**LHFPL tetraspan subfamily member 6 protein (LHFPL6) in Homo sapiens [Q9Y693]**

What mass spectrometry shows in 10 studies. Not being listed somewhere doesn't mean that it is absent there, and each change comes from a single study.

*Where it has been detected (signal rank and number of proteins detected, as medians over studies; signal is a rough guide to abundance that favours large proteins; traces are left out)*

  thoracic aorta	no. 2400 of 6800 (1 study)
  IMR-90 cells	no. 3500 of 7500 (1 study)
  induced neurons	no. 4400 of 7600 (1 study)

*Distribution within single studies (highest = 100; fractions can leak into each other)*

  fractions of neural stem cells: whole 100, nucleus 11, cytosol 6

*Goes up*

  human bone marrow-derived mesenchymal stromal cells expanded in culture; adipogenic differentiation (14 days) vs undifferentiated: 3.4x (n=5)
  cultured human brain endothelial cells; interferon gamma vs untreated: quantified only in Brain IFNγ (n=3)
  cultured human cardiac endothelial cells; interferon gamma vs untreated: quantified only in Cardiac IFNγ (n=3)
  H9 human embryonic stem cells differentiating into induced neurons by NGN2 induction; day 12 vs day 0 of neuronal differentiation: 1.4x (n=2)
  human iPSC-derived cells carrying doxycycline-inducible NGN2, cultured feeder-free; day 7 of neuronal induction vs undifferentiated iPSCs: quantified only in Day 7 neurons (n=3)
  human iPSC-derived cells carrying doxycycline-inducible NGN2, cultured feeder-free; day 14 of neuronal induction vs undifferentiated iPSCs: quantified only in Day 14 neurons (n=3)

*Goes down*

  proliferative early-passage human IMR90 lung fibroblasts; hydrogen peroxide (2 h, lysed 24 h later) vs untreated: 2x (n=3)
  H9 human embryonic stem cells differentiating into induced neurons by NGN2 induction; day 1 vs day 0 of neuronal differentiation: 1.4x (n=2)
  human induced pluripotent stem cells 201B7 vs human dermal fibroblasts HDF1388 in culture; iPSC 201B7 vs parental dermal fibroblasts: quantified only in Fibroblasts (n=3)
  small extracellular vesicles from the supernatant of human iPSC-derived astrocytes; JC polyomavirus infection (day 14) vs mock infection: 2.2x (n=4)
  small extracellular vesicles from the supernatant of human iPSC-derived astrocytes; JC polyomavirus infection (day 21) vs mock infection: 3.3x (n=4)

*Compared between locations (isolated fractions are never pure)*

  extracellular vesicles from human MDA-MB-231 breast cancer cells; MoVes vs small EVs: 1.8x lower (n=3)
  human neural stem cells; nucleus vs whole cell input: 8.7x lower (n=4)